Title: ppk38 Protein kinase domain-containing protein ppk38 in Schizosaccharomyces pombe [Q9UU85]

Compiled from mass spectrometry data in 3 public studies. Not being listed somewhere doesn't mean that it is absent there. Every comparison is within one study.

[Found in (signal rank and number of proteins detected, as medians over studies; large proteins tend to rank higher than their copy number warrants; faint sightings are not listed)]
• cultured cells	rank 2000 of 3600 (1 study)

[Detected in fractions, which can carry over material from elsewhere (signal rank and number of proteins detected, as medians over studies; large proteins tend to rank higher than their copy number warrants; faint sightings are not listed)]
• cultured cells, culture medium	rank 630 of 2800 (1 study)

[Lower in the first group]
• phosphate-free medium for 24 h vs before starvation [Schizosaccharomyces pombe whole-cell lysates]: 1.7-fold